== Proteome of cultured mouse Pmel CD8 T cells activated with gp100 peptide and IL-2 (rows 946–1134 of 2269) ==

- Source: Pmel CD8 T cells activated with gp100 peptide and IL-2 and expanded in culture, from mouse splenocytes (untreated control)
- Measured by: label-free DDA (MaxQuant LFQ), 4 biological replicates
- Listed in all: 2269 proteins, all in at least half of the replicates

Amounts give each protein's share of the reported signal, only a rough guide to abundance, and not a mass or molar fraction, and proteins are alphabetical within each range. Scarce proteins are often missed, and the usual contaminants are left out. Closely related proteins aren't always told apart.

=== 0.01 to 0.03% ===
Aacs (Acetoacetyl-CoA synthetase); Abcf1 (ATP-binding cassette sub-family F member 1); Acaa1a/Acaa1b (3-ketoacyl-CoA thiolase A, peroxisomal); Acot9 (Acyl-coenzyme A thioesterase 9, mitochondrial); Acp1 (Low molecular weight phosphotyrosine protein phosphatase); Acsl4 (Long-chain-fatty-acid--CoA ligase 4); Ankrd44 (Serine/threonine-protein phosphatase 6 regulatory ankyrin repeat subunit B); Arhgap1 (Rho GTPase-activating protein 1); Arl1 (ADP-ribosylation factor-like protein 1); Atp6v1b2 (V-type proton ATPase subunit B, brain isoform); Atp6v1h (V-type proton ATPase subunit H); Atxn2l (Ataxin-2-like protein); Aurkb (Aurora kinase B); Bcl2 (Apoptosis regulator Bcl-2); Bdh1 (D-beta-hydroxybutyrate dehydrogenase, mitochondrial); Bub3 (Mitotic checkpoint protein BUB3); Bzw1 (eIF5-mimic protein 2); Bzw2 (eIF5-mimic protein 1); Cab39 (Calcium-binding protein 39); Capn1 (Calpain-1 catalytic subunit); Capn2 (Calpain-2 catalytic subunit); Capns1 (Calpain small subunit 1); Carm1 (Histone-arginine methyltransferase CARM1); Cars1 (Cysteine--tRNA ligase, cytoplasmic); Casp8 (Caspase-8); Cat (Catalase).
Cbr1 (Carbonyl reductase [NADPH] 1); Cbx5 (Chromobox protein homolog 5); Cdk6 (Cyclin-dependent kinase 6); Chordc1 (Cysteine and histidine-rich domain-containing protein 1); Cisd1 (CDGSH iron-sulfur domain-containing protein 1); Comt (Catechol O-methyltransferase); Copb2 (Coatomer subunit beta'); Cops3 (COP9 signalosome complex subunit 3); Cpne3 (Copine-3); Csnk2a2 (Casein kinase II subunit alpha'); Ctps1 (CTP synthase 1); Ctss (Cathepsin S); Cyfip2 (Cytoplasmic FMR1-interacting protein 2); Dnajc2 (DnaJ homolog subfamily C member 2); Dnajc7 (DnaJ homolog subfamily C member 7); Dock2 (Dedicator of cytokinesis protein 2); Dock8 (Dedicator of cytokinesis protein 8); Dr1 (Protein Dr1); Drg1 (Developmentally-regulated GTP-binding protein 1); Dync1h1 (Cytoplasmic dynein 1 heavy chain 1); Ech1 (Delta(3,5)-Delta(2,4)-dienoyl-CoA isomerase, mitochondrial); Eci1 (Enoyl-CoA delta isomerase 1, mitochondrial); Eed (Polycomb protein EED); Eef1e1 (Eukaryotic translation elongation factor 1 epsilon-1); Efhd2 (EF-hand domain-containing protein D2); Eif2b5 (Translation initiation factor eIF2B subunit epsilon).
Eif4b (Eukaryotic translation initiation factor 4B); Eif5b (Eukaryotic translation initiation factor 5B); Erap1 (Endoplasmic reticulum aminopeptidase 1); Fam98b (Protein FAM98B); Far1 (Fatty acyl-CoA reductase 1); Farsb (Phenylalanine--tRNA ligase beta subunit); Fkbp8 (Peptidyl-prolyl cis-trans isomerase FKBP8); Fnbp1 (Formin-binding protein 1); Frg1 (Protein FRG1); Fxr1 (RNA-binding protein FXR1); Gapvd1 (GTPase-activating protein and VPS9 domain-containing protein 1); Gar1 (H/ACA ribonucleoprotein complex subunit 1); Gbp2 (Guanylate-binding protein 2); Gcn1 (Stalled ribosome sensor GCN1); Get3 (ATPase GET3); Gfpt1 (Glutamine--fructose-6-phosphate aminotransferase [isomerizing] 1); Gm2a (Ganglioside GM2 activator); Gmfb (Glia maturation factor beta); Gnai3 (Guanine nucleotide-binding protein G(i) subunit alpha-3); Gnas (Guanine nucleotide-binding protein G(s) subunit alpha isoforms short); Gsn (Gelsolin); Gsr (Glutathione reductase, mitochondrial); Gstt2 (Glutathione S-transferase theta-2); Gtf2f1 (General transcription factor IIF subunit 1); Gtf2f2 (General transcription factor IIF subunit 2); Gtpbp1 (GTP-binding protein 1).
H2-Aa (H-2 class II histocompatibility antigen, A-U alpha chain); Hadhb (Trifunctional enzyme subunit beta, mitochondrial); Hcfc1 (Host cell factor 1); Hibch (3-hydroxyisobutyryl-CoA hydrolase, mitochondrial); Hmgb3 (High mobility group protein B3); Hnrnpul1 (Heterogeneous nuclear ribonucleoprotein U-like protein 1); Ide (Insulin-degrading enzyme); Ier3ip1 (Immediate early response 3-interacting protein 1); Ik (Protein Red); Kpna2 (Importin subunit alpha-1); Kpna3 (Importin subunit alpha-4); Kpna4 (Importin subunit alpha-3); Lag3 (Lymphocyte activation gene 3 protein); Lman1 (Protein ERGIC-53); Lman2 (Vesicular integral-membrane protein VIP36); Lrpap1 (Alpha-2-macroglobulin receptor-associated protein); Lrrc47 (Leucine-rich repeat-containing protein 47); Lrrfip1 (Leucine-rich repeat flightless-interacting protein 1); Lss (Lanosterol synthase); Lypla2 (Acyl-protein thioesterase 2); Lzic (Protein LZIC); Map4 (Microtubule-associated protein 4); Mapk1 (Mitogen-activated protein kinase 1); Metap2 (Methionine aminopeptidase 2); Mob1a/Mob1b (MOB kinase activator 1A); Mtor (Serine/threonine-protein kinase mTOR).
Mvd (Diphosphomevalonate decarboxylase); Naa50 (N-alpha-acetyltransferase 50); Nmi (N-myc-interactor); Nploc4 (Nuclear protein localization protein 4 homolog); Nup133 (Nuclear pore complex protein Nup133); Nup155 (Nuclear pore complex protein Nup155); Nup160 (Nuclear pore complex protein Nup160); Nutf2 (Nuclear transport factor 2); Ogt (UDP-N-acetylglucosamine--peptide N-acetylglucosaminyltransferase 110 kDa subunit); Oxsr1 (Serine/threonine-protein kinase OSR1); Pck2 (Phosphoenolpyruvate carboxykinase [GTP], mitochondrial); Pcmt1 (Protein-L-isoaspartate(D-aspartate) O-methyltransferase); Pdcd10 (Programmed cell death protein 10); Pdha1 (Pyruvate dehydrogenase E1 component subunit alpha, somatic form, mitochondrial); Pdk3 ([Pyruvate dehydrogenase (acetyl-transferring)] kinase isozyme 3, mitochondrial); Picalm (Phosphatidylinositol-binding clathrin assembly protein); Plrg1 (Pleiotropic regulator 1); Polr2h (DNA-directed RNA polymerases I, II, and III subunit RPABC3); Ppie (Peptidyl-prolyl cis-trans isomerase E); Ppil1 (Peptidyl-prolyl cis-trans isomerase-like 1); Prkar1a (cAMP-dependent protein kinase type I-alpha regulatory subunit); Prpf4 (U4/U6 small nuclear ribonucleoprotein Prp4); Prpf40a (Pre-mRNA-processing factor 40 homolog A); Prrc1 (Protein PRRC1); Psmd9 (26S proteasome non-ATPase regulatory subunit 9); Purb (Transcriptional regulator protein Pur-beta).
Qdpr (Dihydropteridine reductase); Rad21 (Double-strand-break repair protein rad21 homolog); Ranbp2 (E3 SUMO-protein ligase RanBP2); Rap1gds1 (Rap1 GTPase-GDP dissociation stimulator 1); Raver1 (Ribonucleoprotein PTB-binding 1); Rbm25 (RNA-binding protein 25); Rdx (Radixin); Rexo2 (Oligoribonuclease, mitochondrial); Riox2 (Ribosomal oxygenase 2); Rnmt (mRNA cap guanine-N(7) methyltransferase); Rpl35a (Large ribosomal subunit protein eL33); Rpl6 (Large ribosomal subunit protein eL6); Rpl7 (Large ribosomal subunit protein uL30); Rrp12 (RRP12-like protein); Rwdd1 (RWD domain-containing protein 1); Sdf2l1 (Stromal cell-derived factor 2-like protein 1); Sec23b (Protein transport protein Sec23B); Sec31a (Protein transport protein Sec31A); Selenbp1/Selenbp2 (Methanethiol oxidase); Selenof (Selenoprotein F); Serpinb6 (Serpin B6); Skp1 (S-phase kinase-associated protein 1); Slc25a11 (Mitochondrial 2-oxoglutarate/malate carrier protein); Smarca5 (SWI/SNF-related matrix-associated actin-dependent regulator of chromatin subfamily A member 5); Smchd1 (Structural maintenance of chromosomes flexible hinge domain-containing protein 1); Smu1 (WD40 repeat-containing protein SMU1).
Snrpb2 (U2 small nuclear ribonucleoprotein B''); Snx2 (Sorting nexin-2); Sri (Sorcin); Srpk1 (SRSF protein kinase 1); Srrm1 (Serine/arginine repetitive matrix protein 1); Stat5a (Signal transducer and activator of transcription 5A); Suclg2 (Succinate--CoA ligase [GDP-forming] subunit beta, mitochondrial); Supt5h (Transcription elongation factor SPT5); Tcea1 (Transcription elongation factor A protein 1); Thumpd1 (THUMP domain-containing protein 1); Tial1 (Nucleolysin TIAR); Tmed2 (Transmembrane emp24 domain-containing protein 2); Tmed5 (Transmembrane emp24 domain-containing protein 5); Tomm34 (Mitochondrial import receptor subunit TOM34); Top2b (DNA topoisomerase 2-beta); Topbp1 (DNA topoisomerase 2-binding protein 1); Tpd52 (Tumor protein D52); Tsfm (Elongation factor Ts, mitochondrial); U2surp (U2 snRNP-associated SURP motif-containing protein); Ube2c (Ubiquitin-conjugating enzyme E2 C); Ubqln1 (Ubiquilin-1); Upf1 (Regulator of nonsense transcripts 1); Uqcrfs1 (Cytochrome b-c1 complex subunit Rieske, mitochondrial); Usp19 (Ubiquitin carboxyl-terminal hydrolase 19); Usp7 (Ubiquitin carboxyl-terminal hydrolase 7); Vamp3/Vamp2 (Vesicle-associated membrane protein 3).
Vapa (Vesicle-associated membrane protein-associated protein A); Vbp1 (Prefoldin subunit 3); Vps25 (Vacuolar protein-sorting-associated protein 25); Wasf2 (Actin-binding protein WASF2); Wdr12 (Ribosome biogenesis protein WDR12); Ybx3 (Y-box-binding protein 3); Zc3hc1 (Zinc finger C3HC-type protein 1).